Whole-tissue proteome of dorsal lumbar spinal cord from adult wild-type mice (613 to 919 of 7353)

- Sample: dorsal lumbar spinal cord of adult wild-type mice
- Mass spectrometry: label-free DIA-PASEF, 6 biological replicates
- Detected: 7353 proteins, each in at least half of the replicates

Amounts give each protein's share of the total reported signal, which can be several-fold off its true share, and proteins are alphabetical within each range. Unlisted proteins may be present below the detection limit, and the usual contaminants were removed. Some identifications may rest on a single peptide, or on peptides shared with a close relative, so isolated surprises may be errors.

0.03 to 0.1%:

| gene name | protein |
| --- | --- |
| Acly | ATP-citrate synthase |
| Acsbg1 | Long-chain-fatty-acid--CoA ligase ACSBG1 |
| Adam23 | Disintegrin and metalloproteinase domain-containing protein 23 |
| Aldh9a1 | 4-trimethylaminobutyraldehyde dehydrogenase |
| Aspa | Aspartoacylase |
| Bpnt1 | 3'(2'),5'-bisphosphate nucleotidase 1 |
| Cadm4 | Cell adhesion molecule 4 |
| Capns1 | Calpain small subunit 1 |
| Cct5 | T-complex protein 1 subunit epsilon |
| Cct6a | T-complex protein 1 subunit zeta |
| Cep170 | Centrosomal protein of 170 kDa |
| Commd7 | COMM domain-containing protein 7 |
| Coro1a | Coronin-1A |
| Dnm2/Dnm3 | Dynamin-2 |
| Enpp6 | Glycerophosphocholine cholinephosphodiesterase ENPP6 |
| Epb41/Epb41l3 | Protein 4.1 |
| Etfdh | Electron transfer flavoprotein-ubiquinone oxidoreductase, mitochondrial |
| Ezr/Msn/Rdx | Ezrin |
| Fus | RNA-binding protein FUS |
| Glod4 | Glyoxalase domain-containing protein 4 |
| Gsn | Gelsolin |
| Hagh | Hydroxyacylglutathione hydrolase, mitochondrial |
| Hapln1 | Hyaluronan and proteoglycan link protein 1 |
| Hnrnpf/Hnrnph1/Hnrnph2 | Heterogeneous nuclear ribonucleoprotein F |
| Hspb1 | Heat shock protein beta-1 |
| Hsph1 | Heat shock protein 105 kDa |
| Jam3 | Junctional adhesion molecule C |
| Kif5a/Kif5b/Kif5c | Kinesin heavy chain isoform 5A |
| Magoh/Magohb | Protein mago nashi homolog |
| Mfn1 | Mitofusin-1 |
| Mgst3 | Glutathione S-transferase 3, mitochondrial |
| Mkrn2 | E3 ubiquitin-protein ligase makorin-2 |
| Mmut | Methylmalonyl-CoA mutase, mitochondrial |
| Mrpl32 | Large ribosomal subunit protein bL32m |
| Mthfd1 | C-1-tetrahydrofolate synthase, cytoplasmic |
| Myl12b/Myl9 | Myosin regulatory light chain 12B |
| Napa | Alpha-soluble NSF attachment protein |
| Napg | Gamma-soluble NSF attachment protein |
| Ndufa11 | NADH dehydrogenase [ubiquinone] 1 alpha subcomplex subunit 11 |
| Ndufab1 | Acyl carrier protein, mitochondrial |
| Ndufaf2 | NADH dehydrogenase [ubiquinone] 1 alpha subcomplex assembly factor 2 |
| Ndufs6 | NADH dehydrogenase [ubiquinone] iron-sulfur protein 6, mitochondrial |
| Npepps | Puromycin-sensitive aminopeptidase |
| Nudt3 | Diphosphoinositol polyphosphate phosphohydrolase 1 |
| Pc | Pyruvate carboxylase, mitochondrial |
| Pdhx | Pyruvate dehydrogenase protein X component, mitochondrial |
| Pip4k2a | Phosphatidylinositol 5-phosphate 4-kinase type-2 alpha |
| Ppib | Peptidyl-prolyl cis-trans isomerase B |
| Ppp1cb | Serine/threonine-protein phosphatase PP1-beta catalytic subunit |
| Prrt2 | Proline-rich transmembrane protein 2 |
| Psma4 | Proteasome subunit alpha type-4 |
| Ptges3 | Prostaglandin E synthase 3 |
| Rab5c | Ras-related protein Rab-5C |
| Rbx1 | E3 ubiquitin-protein ligase RBX1 |
| Rpl7 | Large ribosomal subunit protein uL30 |
| Rps11 | Small ribosomal subunit protein uS17 |
| Rps19 | Small ribosomal subunit protein eS19 |
| Rps26 | Small ribosomal subunit protein eS26 |
| Rps6 | Small ribosomal subunit protein eS6 |
| Sars1 | Serine--tRNA ligase, cytoplasmic |
| Scamp5 | Secretory carrier-associated membrane protein 5 |
| Scfd1 | Sec1 family domain-containing protein 1 |
| Sec22b | Vesicle-trafficking protein SEC22b |
| Sh3glb2 | Endophilin-B2 |
| Skp1 | S-phase kinase-associated protein 1 |
| Slc16a1 | Monocarboxylate transporter 1 |
| Slc25a1 | Tricarboxylate transport protein, mitochondrial |
| Slc7a5 | Large neutral amino acids transporter small subunit 1 |
| Spata45 | Spermatogenesis-associated protein 45 |
| Stat1 | Signal transducer and activator of transcription 1 |
| Vwa5a | von Willebrand factor A domain-containing protein 5A |

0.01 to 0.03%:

| symbol | protein name |
| --- | --- |
| Aars1 | Alanine--tRNA ligase, cytoplasmic |
| Abi1 | Abl interactor 1 |
| Actr3 | Actin-related protein 3 |
| Acyp1 | Acylphosphatase-1 |
| Adam22 | Disintegrin and metalloproteinase domain-containing protein 22 |
| Add3 | Gamma-adducin |
| Adh5 | Alcohol dehydrogenase class-3 |
| Adk | Adenosine kinase |
| Adsl | Adenylosuccinate lyase |
| Adss1 | Adenylosuccinate synthetase isozyme 1 |
| Ahcyl2 | Putative adenosylhomocysteinase 3 |
| Ahsa1 | Activator of 90 kDa heat shock protein ATPase homolog 1 |
| Akr1b1 | Aldo-keto reductase family 1 member B1 |
| Aldh1l1 | Cytosolic 10-formyltetrahydrofolate dehydrogenase |
| Aldh6a1 | Methylmalonate-semialdehyde/malonate-semialdehyde dehydrogenase [acylating], mitochondrial |
| Ampd2 | AMP deaminase 2 |
| Ap2a2 | AP-2 complex subunit alpha-2 |
| Apba1/Apba2 | Amyloid-beta A4 precursor protein-binding family A member 1 |
| Apoe | Apolipoprotein E |
| Arl8b | ADP-ribosylation factor-like protein 8B |
| Arpc2 | Actin-related protein 2/3 complex subunit 2 |
| Ass1 | Argininosuccinate synthase |
| Atp5mj | ATP synthase F(0) complex subunit j, mitochondrial |
| Atp6ap1 | V-type proton ATPase subunit S1 |
| Atp8a1 | Phospholipid-transporting ATPase IA |
| Blvrb | Flavin reductase (NADPH) |
| Bphl | Serine hydrolase BPHL |
| C1qbp | Complement component 1 Q subcomponent-binding protein, mitochondrial |
| Ca14 | Carbonic anhydrase 14 |
| Cacybp | Calcyclin-binding protein |
| Cadm2 | Cell adhesion molecule 2 |
| Cap1 | Adenylyl cyclase-associated protein 1 |
| Capn2 | Calpain-2 catalytic subunit |
| Capza2 | F-actin-capping protein subunit alpha-2 |
| Cd200 | OX-2 membrane glycoprotein |
| Cd82 | CD82 antigen |
| Cdk5 | Cyclin-dependent kinase 5 |
| Cds2 | Phosphatidate cytidylyltransferase 2 |
| Clic4 | Chloride intracellular channel protein 4 |
| Cnrip1 | CB1 cannabinoid receptor-interacting protein 1 |
| Cpne6 | Copine-6 |
| Crip2 | Cysteine-rich protein 2 |
| Ctsb | Cathepsin B |
| Cttn | Src substrate cortactin |
| Cyrib | CYFIP-related Rac1 interactor B |
| Dbn1 | Drebrin |
| Dbnl | Drebrin-like protein |
| Dctn1 | Dynactin subunit 1 |
| Dctn2 | Dynactin subunit 2 |
| Ddc | Aromatic-L-amino-acid decarboxylase |
| Ddx17/Ddx5 | Probable ATP-dependent RNA helicase DDX17 |
| Dnajb1 | DnaJ homolog subfamily B member 1 |
| Dpp10/Dpp6 | Inactive dipeptidyl peptidase 10 |
| Dusp3 | Dual specificity protein phosphatase 3 |
| Dync1li1 | Cytoplasmic dynein 1 light intermediate chain 1 |
| Dynll1 | Dynein light chain 1, cytoplasmic |
| Eci1 | Enoyl-CoA delta isomerase 1, mitochondrial |
| Eef1b | Elongation factor 1-beta |
| Eef1d | Elongation factor 1-delta |
| Efhd1/Efhd2 | EF-hand domain-containing protein D1 |
| Efnb3 | Ephrin-B3 |
| Ehd1/Ehd3 | EH domain-containing protein 1 |
| Eif2s1 | Eukaryotic translation initiation factor 2 subunit 1 |
| Eif4h | Eukaryotic translation initiation factor 4H |
| Eif5a | Eukaryotic translation initiation factor 5A-1 |
| Eloc | Elongin-C |
| Epb41l1 | Band 4.1-like protein 1 |
| Epdr1 | Mammalian ependymin-related protein 1 |
| Ephb6 | Ephrin type-B receptor 6 |
| Erp44 | Endoplasmic reticulum resident protein 44 |
| Exoc2 | Exocyst complex component 2 |
| Fabp7 | Fatty acid-binding protein, brain |
| Fhl1 | Four and a half LIM domains protein 1 |
| Fkbp3 | Peptidyl-prolyl cis-trans isomerase FKBP3 |
| Flot2 | Flotillin-2 |
| Fxr2 | RNA-binding protein FXR2 |
| Gabarapl2 | Gamma-aminobutyric acid receptor-associated protein-like 2 |
| Gad1 | Glutamate decarboxylase 1 |
| Gad2 | Glutamate decarboxylase 2 |
| Ganab | Neutral alpha-glucosidase AB |
| Glrx | Glutaredoxin-1 |
| Gls | Glutaminase kidney isoform, mitochondrial |
| Gmfb | Glia maturation factor beta |
| Gphn | Gephyrin |
| Gpld1 | Phosphatidylinositol-glycan-specific phospholipase D |
| Gpx4 | Phospholipid hydroperoxide glutathione peroxidase GPX4 |
| H1-3 | Histone H1.3 |
| H2az1/H2az2 | Histone H2A.Z |
| H2bu1 |  |
| Hacd3 | Very-long-chain (3R)-3-hydroxyacyl-CoA dehydratase 3 |
| Hdhd2 | Haloacid dehalogenase-like hydrolase domain-containing protein 2 |
| Hnrnpab | Heterogeneous nuclear ribonucleoprotein A/B |
| Hnrnpc | Heterogeneous nuclear ribonucleoproteins C1/C2 |
| Hnrnpl | Heterogeneous nuclear ribonucleoprotein L |
| Hpca/Hpcal1 | Neuron-specific calcium-binding protein hippocalcin |
| Hsd17b10 | 3-hydroxyacyl-CoA dehydrogenase type-2 |
| Htt | Huntingtin |
| Idh2 | Isocitrate dehydrogenase [NADP], mitochondrial |
| Ivd | Isovaleryl-CoA dehydrogenase, mitochondrial |
| Kcnc3 | Voltage-gated potassium channel KCNC3 |
| Kcnj10 | ATP-sensitive inward rectifier potassium channel 10 |
| Kpnb1 | Importin subunit beta-1 |
| Lamp1 | Lysosome-associated membrane glycoprotein 1 |
| Lancl1 | Glutathione S-transferase LANCL1 |
| Lap3 | Cytosol aminopeptidase |
| Lasp1 | LIM and SH3 domain protein 1 |
| Lgi3 | Leucine-rich repeat LGI family member 3 |
| Limch1 | LIM and calponin homology domains-containing protein 1 |
| Lin7a/Lin7b/Lin7c | Protein lin-7 homolog A |
| Macf1 |  |
| Map2k4 | Dual specificity mitogen-activated protein kinase kinase 4 |
| Map4 | Microtubule-associated protein 4 |
| Mapk3 | Mitogen-activated protein kinase 3 |
| Mapre1 | Microtubule-associated protein RP/EB family member 1 |
| Mapre2 | Microtubule-associated protein RP/EB family member 2 |
| Marcks | Myristoylated alanine-rich C-kinase substrate |
| Me1 | NADP-dependent malic enzyme |
| Micos13 | MICOS complex subunit MIC13 |
| Mrpl2 | Large ribosomal subunit protein uL2m |
| Mrpl51 | Large ribosomal subunit protein mL51 |
| Mrps30 | Large ribosomal subunit protein mL65 |
| Msn | Moesin |
| Mtch2 | Mitochondrial carrier homolog 2 |
| Myh10/Myh9 | Myosin-10 |
| Myh14 | Myosin-14 |
| Myo1d | Unconventional myosin-Id |
| Myo5a | Unconventional myosin-Va |
| Myo6 | Unconventional myosin-VI |
| Nap1l1/Nap1l4 | Nucleosome assembly protein 1-like 1 |
| NARS1 |  |
| Naxe | NAD(P)H-hydrate epimerase |
| Ncl | Nucleolin |
| Ndrg4 | Protein NDRG4 |
| Ndufa1 | NADH dehydrogenase [ubiquinone] 1 alpha subcomplex subunit 1 |
| Ndufa2 | NADH dehydrogenase [ubiquinone] 1 alpha subcomplex subunit 2 |
| Ndufb2 | NADH dehydrogenase [ubiquinone] 1 beta subcomplex subunit 2, mitochondrial |
| Ndufb4 | NADH dehydrogenase [ubiquinone] 1 beta subcomplex subunit 4 |
| Ndufb7 | NADH dehydrogenase [ubiquinone] 1 beta subcomplex subunit 7 |
| Ndufc2 | NADH dehydrogenase [ubiquinone] 1 subunit C2 |
| Nebl |  |
| Negr1 | Neuronal growth regulator 1 |
| Npm1 | Nucleophosmin |
| Nsfl1c | NSFL1 cofactor p47 |
| Nudc | Nuclear migration protein nudC |
| Nutf2 | Nuclear transport factor 2 |
| Oat | Ornithine aminotransferase, mitochondrial |
| Ola1 | Obg-like ATPase 1 |
| Opa1 | Dynamin-like GTPase OPA1, mitochondrial |
| P4hb | Protein disulfide-isomerase |
| Padi2 | Protein-arginine deiminase type-2 |
| Pak1/Pak2/Pak3 | Serine/threonine-protein kinase PAK 1 |
| Pcbp1 | Poly(rC)-binding protein 1 |
| Pcbp2 | Poly(rC)-binding protein 2 |
| Pcsk1n | ProSAAS |
| Pde1b | Dual specificity calcium/calmodulin-dependent 3',5'-cyclic nucleotide phosphodiesterase 1B |
| Pgap1 | GPI inositol-deacylase |
| Pgd | 6-phosphogluconate dehydrogenase, decarboxylating |
| Picalm | Phosphatidylinositol-binding clathrin assembly protein |
| Pls3 | Plastin-3 |
| Ppa1 | Inorganic pyrophosphatase |
| Ppid | Peptidyl-prolyl cis-trans isomerase D |
| Ppp1ca/Ppp1cb/Ppp1cc | Serine/threonine-protein phosphatase PP1-alpha catalytic subunit |
| Prkaca/Prkacb | cAMP-dependent protein kinase catalytic subunit alpha |
| Prkra | Interferon-inducible double-stranded RNA-dependent protein kinase activator A |
| Prnp | Major prion protein |
| Prpsap2 | Phosphoribosyl pyrophosphate synthase-associated protein 2 |
| Prx | Periaxin |
| Psmb1 | Proteasome subunit beta type-1 |
| Psmb2 | Proteasome subunit beta type-2 |
| Psmb4 | Proteasome subunit beta type-4 |
| Psmb5 | Proteasome subunit beta type-5 |
| Psmb7 | Proteasome subunit beta type-7 |
| Ptpa | Serine/threonine-protein phosphatase 2A activator |
| Ptpn23 | Tyrosine-protein phosphatase non-receptor type 23 |
| Purb | Transcriptional regulator protein Pur-beta |
| Rab18 | Ras-related protein Rab-18 |
| Rab21 | Ras-related protein Rab-21 |
| Rab3gap2 | Rab3 GTPase-activating protein non-catalytic subunit |
| Rab6b | Ras-related protein Rab-6B |
| Rabep1 | Rab GTPase-binding effector protein 1 |
| Rbmx/Rbmxl1 | RNA-binding motif protein, X chromosome |
| Rph3a | Rabphilin-3A |
| Rpl10a | Large ribosomal subunit protein uL1 |
| Rpl11 | Large ribosomal subunit protein uL5 |
| Rpl14 | Large ribosomal subunit protein eL14 |
| Rpl15 | Large ribosomal subunit protein eL15 |
| Rpl23 | Large ribosomal subunit protein uL14 |
| Rpl26 | Large ribosomal subunit protein uL24 |
| Rpl28 | Large ribosomal subunit protein eL28 |
| Rpl3 | Large ribosomal subunit protein uL3 |
| Rpl6 | Large ribosomal subunit protein eL6 |
| Rpl7a | Large ribosomal subunit protein eL8 |
| Rpl8 | Large ribosomal subunit protein uL2 |
| Rpl9 | Large ribosomal subunit protein uL6 |
| Rplp0 | Large ribosomal subunit protein uL10 |
| Rps16 | Small ribosomal subunit protein uS9 |
| Rps24 | Small ribosomal subunit protein eS24 |
| Rps4x | Small ribosomal subunit protein eS4 |
| Rps7 | Small ribosomal subunit protein eS7 |
| Sar1a/Sar1b | Small COPII coat GTPase SAR1A |
| Scamp1 | Secretory carrier-associated membrane protein 1 |
| Scrn1 | Secernin-1 |
| Septin4 | Septin-4 |
| Serpinb6 | Serpin B6 |
| Setd7 | Histone-lysine N-methyltransferase SETD7 |
| Slc17a6 | Vesicular glutamate transporter 2 |
| Slc17a7 | Vesicular glutamate transporter 1 |
| Slc1a3 | Excitatory amino acid transporter 1 |
| Slc44a1 | Choline transporter-like protein 1 |
| Slk | STE20-like serine/threonine-protein kinase |
| Snap47 | Synaptosomal-associated protein 47 |
| Snrnp200 | U5 small nuclear ribonucleoprotein 200 kDa helicase |
| Spr | Sepiapterin reductase |
| Srsf1 | Serine/arginine-rich splicing factor 1 |
| Sypl1 | Synaptophysin-like protein 1 |
| Tars1 | Threonine--tRNA ligase 1, cytoplasmic |
| Tcp1 | T-complex protein 1 subunit alpha |
| Tf | Serotransferrin |
| Tmem65 | Transmembrane protein 65 |
| Tmod2 | Tropomodulin-2 |
| Tom1l2 | TOM1-like protein 2 |
| Tomm22 | Mitochondrial import receptor subunit TOM22 homolog |
| Tor1aip1 | Torsin-1A-interacting protein 1 |
| Tpm1/Tpm2/Tpm3 | Tropomyosin alpha-1 chain |
| Trim28 | Transcription intermediary factor 1-beta |
| Trnt1 | CCA tRNA nucleotidyltransferase 1, mitochondrial |
| Tst | Thiosulfate sulfurtransferase |
| Ttyh1 | Protein tweety homolog 1 |
| Ube2l3 | Ubiquitin-conjugating enzyme E2 L3 |
| Ube2m | NEDD8-conjugating enzyme Ubc12 |
| Unc13c | Protein unc-13 homolog C |
| Usp14 | Ubiquitin carboxyl-terminal hydrolase 14 |
| Vapa | Vesicle-associated membrane protein-associated protein A |
| Vps35 | Vacuolar protein sorting-associated protein 35 |
| Wars1 | Tryptophan--tRNA ligase, cytoplasmic |
| Yars1 | Tyrosine--tRNA ligase, cytoplasmic |